== Plasma proteome of 3-month-old female B10.D2(R101) mice ==

Blood plasma was taken from young adult female wild-type B10.D2(R101) mice. These mice are the parental strain and controls for a line that carries a transgenic T cell receptor α chain. The plasma was digested directly, without removing the most abundant proteins, and analysed by label-free shotgun proteomics.

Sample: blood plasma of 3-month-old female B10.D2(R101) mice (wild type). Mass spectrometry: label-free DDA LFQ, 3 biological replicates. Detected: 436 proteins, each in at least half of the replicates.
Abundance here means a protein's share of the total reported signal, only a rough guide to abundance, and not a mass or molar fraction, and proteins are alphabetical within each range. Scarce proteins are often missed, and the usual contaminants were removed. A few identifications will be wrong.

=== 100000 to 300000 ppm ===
gene	description
Alb	Albumin

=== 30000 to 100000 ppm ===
gene	description
Apoa1	Apolipoprotein A-I
C3	Complement C3
Pzp	Pregnancy zone protein
Serpina1c	Serine (or cysteine) peptidase inhibitor, clade A, member 1C
Tf	Serotransferrin

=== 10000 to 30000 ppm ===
gene	protein
Ahsg	Alpha-2-HS-glycoprotein
Ces1c	Carboxylesterase 1C
Fga	Fibrinogen alpha chain
Fgb	Fibrinogen beta chain
Fgg	Fibrinogen gamma chain
Fn1	Fibronectin
Hba	Hemoglobin subunit alpha
Hbbt1	Hemoglobin subunit beta-1
Hpx	Hemopexin
Igkc	If kappa light chain
Mug1	Murinoglobulin-1
Serpina1d	Alpha-1-antitrypsin 1-4
Serpina3k	Serine (or cysteine) peptidase inhibitor, clade A, member 3K
Ttr	Transthyretin

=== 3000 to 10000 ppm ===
symbol	protein name
Apoa2	Apolipoprotein A-II
Apoa4	Apolipoprotein A-IV
Apob	Apolipoprotein B-100
Apoe	Apolipoprotein E
Cfh	Complement factor H
Cp	Ceruloplasmin
F2	Prothrombin
Gc	Vitamin D-binding protein
Gsn	Gelsolin
Igh-VJ558	Igh protein
Ighg2a	Ig gamma-2A chain C region secreted form
Ighg2b	Immunoglobulin heavy constant gamma 2B
Ighm	Immunoglobulin heavy constant mu
Itih4	Inter alpha-trypsin inhibitor, heavy chain 4
Kng1	Kininogen-1
Plg	Plasminogen
Serpina1b	Serpina1a protein
Serpinc1	Antithrombin-III

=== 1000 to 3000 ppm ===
symbol	protein
Afm	Afamin
Apoc1	Apolipoprotein C-I
Apoc3	Apolipoprotein C-III
Apoh	Beta-2-glycoprotein 1
C4b	Complement C4-B
C5	Complement C5
Cfb	Complement factor B
Cfi	Complement factor I
Clu	Clusterin
Cpn2	Carboxypeptidase N subunit 2
Fetub	Fetuin-B
Gpld1	Phosphatidylinositol-glycan-specific phospholipase D
H2-Q10	H-2 class I histocompatibility antigen, Q10 alpha chain
Hp	Haptoglobin
Hrg	Histidine-rich glycoprotein
Ighg3	Ig gamma-3 chain C region
Inhca	Inhibitor of carbonic anhydrase
Itih1	Inter-alpha-trypsin inhibitor heavy chain H1
Itih2	Inter-alpha-trypsin inhibitor heavy chain H2
Orm1	Alpha-1-acid glycoprotein 1
P06330	Ig heavy chain V region AC38 205.12
Pon1	Serum paraoxonase/arylesterase 1
Serpina1e	Alpha-1-antitrypsin 1-5
Serpina6	Corticosteroid-binding globulin
Serpinf2	Alpha-2-antiplasmin
Serping1	Plasma protease C1 inhibitor
Vtn	Vitronectin

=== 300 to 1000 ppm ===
gene name	description
A2IXM7	Anti-CD30 moab Ki-4 scFv
A2m	Alpha-2-macroglobulin-P
Actb	Actin, cytoplasmic 1
Adipoq	Adiponectin
Ambp	Protein AMBP
Azgp1	Zinc-alpha-2-glycoprotein
C1s1	Complement C1s-1 subcomponent
C8a	Complement component C8 alpha chain
C8b	Complement component C8 beta chain
Cd5l	CD5 antigen-like
Cfd	Complement factor D
Cfhr2	BC026782 protein
Cfp	Properdin
Cpn1	Carboxypeptidase N catalytic chain
Egfr	Epidermal growth factor receptor
F10	Coagulation factor X
F12	Coagulation factor XII
Gpx3	Glutathione peroxidase 3
Igfals	Insulin-like growth factor-binding protein complex acid labile subunit
Ighv1-18	Immunoglobulin heavy variable V1-18
Igkv6-13	Immunoglobulin kappa variable 6-13
Igkv9-124	Immunoglobulin kappa chain variable 9-124
Iglc2	Ig lambda-2 chain C region
Itih3	Inter-alpha-trypsin inhibitor heavy chain H3
Jchain	Immunoglobulin J chain
Klkb1	Plasma kallikrein
Lifr	Leukemia inhibitory factor receptor
LOC207685	Ig lambda-1 chain C region
Lrg1	Leucine-rich HEV glycoprotein
Lum	Lumican
Mbl2	Mannose-binding protein C
P01647	Ig kappa chain V-V region HP 124E1
P01654	Ig kappa chain V-III region PC 2880/PC 1229
Qsox1	Sulfhydryl oxidase 1
Rbp4	Retinol-binding protein 4
Serpina10	Protein Z-dependent protease inhibitor
Serpina3m	Serine protease inhibitor A3M
Serpina3n	Serine (or cysteine) peptidase inhibitor, clade A, member 3N
Serpind1	Heparin cofactor 2

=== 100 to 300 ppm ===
gene name	protein
A2NW55	E8 variable heavy chain
Agt	Angiotensinogen
Apoc2	Apolipoprotein C-II
Apod	Apolipoprotein D
Apom	Apolipoprotein M
B2m	Beta-2-microglobulin
C1qa	Complement C1q subcomponent subunit A
C1qb	Complement C1q subcomponent subunit B
C1qc	Complement C1q subcomponent subunit C
C1ra/C1rb	Complement C1r-A subcomponent
C4bpa	C4b-binding protein
C8g	Complement component C8 gamma chain
C9	Complement component C9
Ca2	Carbonic anhydrase 2
Ces1b	Carboxylic ester hydrolase
Cfhr4	Complement factor H-related 4
CP1-10VL	CP1-10 light chain variable region
Cpb2	Carboxypeptidase B2
Ecm1	Extracellular matrix protein 1
F13a1	Coagulation factor XIII A chain
F13b	Coagulation factor XIII B chain
F5	Coagulation factor V
Fbln1	Fibulin-1
Fcgbp	Mucin-2
Hgfac	Hepatocyte growth factor activator serine protease
Igh	Igh protein
Igh	
Ighv1-15	Immunoglobulin heavy variable 1-15
Ighv1-20	Immunoglobulin heavy variable V1-20
Ighv1-62-2	Immunoglobulin heavy variable 1-62-2
Ighv1-78	Immunoglobulin heavy variable 1-78
Ighv1-81	Immunoglobulin heavy variable 1-81
Ighv14-2	Immunoglobulin heavy variable 14-2
Ighv3-6	Ig heavy chain V region 3-6
Ighv5-16	Immunoglobulin heavy variable 5-16
Ighv7-1	Ig heavy chain V region M511
Ighv9-3	Immunoglobulin heavy variable V9-3
Igk	Igk protein
Igkv1-135	Immunoglobulin kappa variable 1-135
Igkv12-41	Immunoglobulin kappa chain variable 12-41
Igkv12-44	Immunoglobulin kappa variable 12-44
Igkv16-104	Immunoglobulin kappa variable 16-104
Igkv4-55	Immunoglobulin kappa variable 4-55
Igkv4-57	Immunoglobulin kappa variable 4-57
Igkv4-58	Ig kappa chain V-IV region S107B
Igkv5-39	Immunoglobulin kappa variable 5-39
Igkv5-48	Immunoglobulin kappa variable 5-48
Igkv6-15	Immunoglobulin kappa variable 6-15
Igkv9-120	Immunoglobulin kappa chain variable 9-120
Il1rap	Interleukin-1 receptor accessory protein
Kng2	Kininogen 2
Lcat	Phosphatidylcholine-sterol acyltransferase
Masp1	Mannan-binding lectin serine protease 1
Masp2	Mannan-binding lectin serine protease 2
Mbl1	Mannose-binding protein A
Mgam	Sucrase-isomaltase, intestinal
MHC integral membrane protein	Integral membrane protein
Mup14	Major urinary protein 12
Obp1a	Odorant-binding protein 1a
P01665	Ig kappa chain V-III region PC 7043
P01725	Ig lambda-1 chain V region S178
Pf4	Platelet factor 4
Pglyrp2	N-acetylmuramoyl-L-alanine amidase
Pltp	Phospholipid transfer protein
Postn	Periostin
Ppbp	Chemokine subfamily B Cys-X-Cys
Psmb8	Proteasome subunit beta type-8
Q5XFY8	Ig-like domain-containing protein
Q7TS98	Anti-colorectal carcinoma light chain
Q920E9	Pterin-mimicking anti-idiotope kappa chain variable region
Saa4	Serum amyloid A-4 protein
scFv 6H8	ScFv 6H8 protein
Selenop	Selenoprotein P
Serpina1a	Alpha-1-antitrypsin 1-1
Serpinf1	Pigment epithelium-derived factor
Tcn2	Transcobalamin-2
Thbs1	Thrombospondin-1

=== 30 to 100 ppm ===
gene name	protein
A0A0D5ZY64	IgE L chain kappa
A1bg	Alpha-1B-glycoprotein
AI182371	AI182371 protein
Amy1	Alpha-amylase 1
Apcs	Serum amyloid P-component
Apoc4	Apolipoprotein C-IV
Apon	Apolipoprotein N
Bche	Cholinesterase
Btd	Biotinidase
C2	Complement C2
C4a	Complement C4-A
C6	Complement component C6
C7	Complement component C7
Col1a1	Collagen alpha-1(I) chain
Col1a2	Collagen alpha-2(I) chain
Cpq	Carboxypeptidase Q
Crp	C-reactive protein
Csf1r	Macrophage colony-stimulating factor 1 receptor
Ctsb	Cathepsin B
Efemp1	EGF-containing fibulin-like extracellular matrix protein 1
Fcn1	Ficolin-1
Gm5938	Predicted gene 5938
Gp1ba	Platelet glycoprotein Ib alpha chain
Gsto1	Glutathione S-transferase omega-1
H2-Q4	Histocompatibility 2, Q region locus 4
Habp2	Factor VII-activating protease
Hydin	Hydrocephalus-inducing protein
Igfbp2	Insulin-like growth factor-binding protein 2
IgG1	Ig kappa chain V-II region 26-10
IGHE	Immunoglobulin heavy constant epsilon
Ighv1-11	Immunoglobulin heavy variable V1-11
Ighv1-12	Immunoglobulin heavy variable V1-12
Ighv1-22	Immunoglobulin heavy variable 1-22
Ighv1-39	Immunoglobulin heavy variable 1-39
Ighv1-42	Immunoglobulin heavy variable V1-42
Ighv1-76	Immunoglobulin heavy variable 1-76
Ighv14-1	Immunoglobulin heavy variable 14-1
Ighv14-4	Immunoglobulin heavy variable 14-4
Ighv2-2	IgA heavy chain VDJ region
Ighv2-3	IgM heavy chain variable region
Ighv4-1	Immunoglobulin heavy variable 4-1
Ighv5-12	Immunoglobulin heavy variable 5-12
Ighv6-6	Immunoglobulin heavy variable 6-6
Ighv8-12	Immunoglobulin heavy variable V8-12
Ighv8-8	Immunoglobulin heavy variable 8-8
Ighv9-1	Immunoglobulin heavy variable 9-1
IGHVDJ	Ig heavy chain V region 102
Igkv17-127	Immunoglobulin kappa variable 17-127
Igkv2-137	Ig kappa chain V-II region 7S34.1
Igkv3-10	Ig kappa chain V-III region ABPC 22/PC 9245
Igkv4-53	Immunoglobulin kappa variable 4-53
Igkv4-59	Ig kappa chain V-VI region NQ5-78.2.6
Igkv4-70	Anti-MOG Z12 variable light chain
Igkv6-17	Immunoglobulin kappa variable 6-17
Igkv6-32	Immunoglobulin kappa variable 6-32
Igkv7-33	Ig kappa chain V-I region S107A
Igkv8-19	Immunoglobulin kappa variable 8-19
Igkv8-27	Immunoglobulin kappa chain variable 8-27
Igkv8-28	Immunoglobulin kappa variable 8-28
Igkv8-30	ENSMUSG00000076577 protein
Iglc3	Ig lambda-3 chain C region
Iglv3	Immunoglobulin lambda variable 3
Mst1	Hepatocyte growth factor-like protein
Obp1b	Odorant-binding protein 1b
Orm2	Alpha-1-acid glycoprotein 2
P01634	Ig kappa chain V-V region MOPC 21
P01648	Ig kappa chain V-V region HP 91A3
Pi16	Peptidase inhibitor 16
Pkm	Pyruvate kinase PKM
Pla2g7	Platelet-activating factor acetylhydrolase
Proc	Vitamin K-dependent protein C
Pros1	Vitamin K-dependent protein S
Proz	Vitamin K-dependent protein Z
Psap	Prosaposin
Scg2	Secretogranin-2
Scgb2b2	Secretoglobin family 2B member 2
Serpina7	Thyroxine-binding globulin
Sod3	Extracellular superoxide dismutase [Cu-Zn]
Tfrc	Transferrin receptor protein 1
Tgfbi	Transforming growth factor-beta-induced protein ig-h3
Thbs4	Thrombospondin-4
Vcam1	Vascular cell adhesion protein 1
X5J4H8	IgG1 heavy chain VDJ region
X5J4N6	IgM heavy chain VDJ region
X5J4Q3	IgM heavy chain VDJ region

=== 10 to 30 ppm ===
gene	protein
A0A0M3SU23	B2 18-5 monoclonal anti-human butyrylcholinesterase (BChE) heavy chain variable region
Ace	Angiotensin-converting enzyme
Actg1	Gamma actin-like protein
Afp	Alpha-fetoprotein
Albfm1	Albumin superfamily member 1
Aldoa	Fructose-bisphosphate aldolase A
Apof	Apolipoprotein F
Bpifa2	BPI fold-containing family A member 2
Ccl8	C-C motif chemokine 8
Cd44	CD44 antigen
Ces2e	Pyrethroid hydrolase Ces2e
Cfhr1	Complement factor H-related 1
Ckm	Creatine kinase M-type
Clec11a	C-type lectin domain family 11 member A
Clec3b	Tetranectin
Cst3	Cystatin-C
Cst6	Cystatin E/M
Dbi	Acyl-CoA-binding protein
F7	Coagulation factor VII
F9	Coagulation factor IX
Flt4	Vascular endothelial growth factor receptor 3
Gapdh	Glyceraldehyde-3-phosphate dehydrogenase
Gm1553	Lacrein
H2-D1	H-2 class I histocompatibility antigen, D-B alpha chain
Igfbp3	Insulin-like growth factor-binding protein 3
Igfbp4	Insulin-like growth factor-binding protein 4
Ighv1-19	Immunoglobulin heavy variable V1-19
Ighv1-5	Immunoglobulin heavy variable V1-5
Ighv1-53	Ig heavy chain V region VH558 B4
Ighv10-3	Immunoglobulin heavy variable V10-3
Ighv13-2	Immunoglobulin heavy variable 13-2
Ighv2-5	Immunoglobulin heavy variable 2-5
Ighv2-9	Immunoglobulin heavy variable 2-9
Ighv5-15	Immunoglobulin heavy variable 5-15
Igkv11-125	Ig kappa chain V-V region J606
Igkv12-89	Immunoglobulin kappa chain variable 12-89
Igkv3-1	Immunoglobulin kappa variable 3-1
Igkv4-63	Immunoglobulin kappa variable 4-63
Igkv5-37	Immunoglobulin kappa variable 5-37
Igkv8-24	Immunoglobulin kappa chain variable 8-24
IgVH	Ig heavy chain V region 1-62-3
Jup	Junction plakoglobin
Krtdap	Keratinocyte differentiation-associated protein
Lbp	Lipopolysaccharide-binding protein
LC	MAb 31C6 light chain
Lcp1	Plastin-2
LOC100046793	LOC100046793 protein
Lyz2	Lysozyme C-2
Man1a1	Mannosyl-oligosaccharide 1,2-alpha-mannosidase IA
Mb	Myoglobin
P01671	Ig kappa chain V-III region PC 7175
P03977	Ig kappa chain V-III region 50S10.1
Ppia	Peptidyl-prolyl cis-trans isomerase A
Ppic	Peptidyl-prolyl cis-trans isomerase C
Prdx2	Peroxiredoxin-2
Psma2	Proteasome subunit alpha type-2
Psma5	Proteasome subunit alpha type-5
Psma6	Proteasome subunit alpha type-6
Psma7	Proteasome subunit alpha type-7
Psmb4	Proteasome subunit beta type-4
Pvalb	Parvalbumin alpha
Scgb1b2	ABPA2
Sell	L-selectin
Sparcl1	SPARC-like protein 1
Spp2	Secreted phosphoprotein 24
Tmsb4x	Thymosin beta-4
Tnc	Tenascin
Vwf	von Willebrand factor

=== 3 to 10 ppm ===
symbol	protein name
Actr3	Actin-related protein 3
Aldh3a1	Aldehyde dehydrogenase, dimeric NADP-preferring
Amy2a5	Pancreatic alpha-amylase 2a5
Blvrb	Flavin reductase (NADPH)
Ca1	Carbonic anhydrase 1
Cdh1	Cadherin-1
Cela1	Chymotrypsin-like elastase family member 1
Cela2a	Chymotrypsin-like elastase family member 2A
Clec4f	C-type lectin domain family 4 member F
Colec11	Collectin-11
Ctsa	Lysosomal protective protein
Ctse	Cathepsin E
Ctss	Cathepsin S
Ctsz	Cathepsin Z
Cycs	Cytochrome c, somatic
Dkk3	Dickkopf-related protein 3
Dpep2	Dipeptidase 2
Eno1	Alpha-enolase
Enpp2	Autotaxin
F11	Coagulation factor XI
Fap	Prolyl endopeptidase FAP
Fasn	Fatty acid synthase
Glycam1	Glycosylation-dependent cell adhesion molecule 1
Grn	Granulins
Hspa5	Endoplasmic reticulum chaperone BiP
Icam1	Intercellular adhesion molecule 1
Ifnar2	Interferon alpha/beta receptor 2
Ighg/Ighg2a	Ig gamma-2A chain C region, A allele
Ighv1-31	Immunoglobulin heavy variable 1-31
Ighv1-47	Immunoglobulin heavy variable 1-47
Ighv1-61	Ig heavy chain V region 3
Ighv5-9	Immunoglobulin heavy variable 5-9
Ighv7-4	Immunoglobulin heavy variable 7-4
Ighv9-4	Immunoglobulin heavy variable 9-4
Igkv12-38	Immunoglobulin kappa chain variable 12-38
Igkv4-86	Ig kappa chain V-VI region SAPC 10
Igkv9-123	Immunoglobulin kappa variable 9-123
Lamb2	Laminin subunit beta-2
Lap3	Cytosol aminopeptidase
Ldha	L-lactate dehydrogenase A chain
Lipc	Hepatic triacylglycerol lipase
Man2b1	Lysosomal alpha-mannosidase
Mcpt1	Mast cell protease 1
Me1	NADP-dependent malic enzyme
Mertk	Tyrosine-protein kinase Mer
Mmp2	72 kDa type IV collagenase
Napsa	Napsin-A
Ncam1	Neural cell adhesion molecule 1
Npepps	Puromycin-sensitive aminopeptidase
Olfm1	Noelin
Pcyox1	Prenylcysteine oxidase 1
Pfn1	Profilin-1
Psma1	Proteasome subunit alpha type-1
Psma4	Proteasome subunit alpha type-4
Psmb1	Proteasome subunit beta type-1
Psmb2	Proteasome subunit beta type-2
Psmb3	Proteasome subunit beta type-3
Ptprg	Receptor-type tyrosine-protein phosphatase gamma
Q5R3X8	CH2-domain
Saa1	Serum amyloid A-1 protein
Scgb1a1	Uteroglobin
Serpina3c	Serine protease inhibitor A3C
Tfpi	Tissue factor pathway inhibitor
Tkt	Transketolase
Tln1	Talin-1
Tuba1b	Tubulin alpha-1B chain
Vars1	Valine--tRNA ligase
Vcl	Vinculin
Xdh	Xanthine dehydrogenase/oxidase
Ywhaz	14-3-3 protein zeta/delta

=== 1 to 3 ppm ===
gene	name
Adgre5	Adhesion G protein-coupled receptor E5
Ak1	Adenylate kinase isoenzyme 1
Anpep	Aminopeptidase N
C1qtnf3	Complement C1q tumor necrosis factor-related protein 3
Cap1	Adenylyl cyclase-associated protein 1
Cela3b	Chymotrypsin-like elastase family member 3B
Ctrb1	Chymotrypsinogen B
Fbln5	Fibulin-5
Fgl1	Fibrinogen-like protein 1
Gp5	Platelet glycoprotein V
Igfbp5	Insulin-like growth factor-binding protein 5
Ighv15-2	Immunoglobulin heavy variable V15-2
Ighv8-13	Immunoglobulin heavy variable 8-13
Il18bp	Interleukin-18-binding protein
Loxl1	Lysyl oxidase homolog 1
Pdgfra	Platelet-derived growth factor receptor alpha
Pgam2	Phosphoglycerate mutase 2
Pgk1	Phosphoglycerate kinase 1
Prdx6	Peroxiredoxin-6
Prg4	Proteoglycan 4
Psmb9	Proteasome subunit beta type-9
Retnla	Resistin-like alpha
Tpi1	Triosephosphate isomerase
Vasn	Vasorin

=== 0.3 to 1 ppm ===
gene	description
Anxa2	Annexin A2
Cd93	Complement component C1q receptor
Coro1a	Coronin-1A
Gda	Guanine deaminase
Gpi	Glucose-6-phosphate isomerase
Hspg2	Basement membrane-specific heparan sulfate proteoglycan core protein
P4hb	Protein disulfide-isomerase

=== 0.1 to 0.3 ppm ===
symbol	protein
Mup20	Major urinary protein 20

The most abundant proteins are the classic liver-secreted plasma proteins: albumin, serotransferrin, apolipoprotein A-I, complement C3, serpins and the three fibrinogen chains. Pregnancy zone protein and murinoglobulin-1 are major mouse plasma protease inhibitors. Hemoglobin subunits rank high, so the samples hold some red cell material.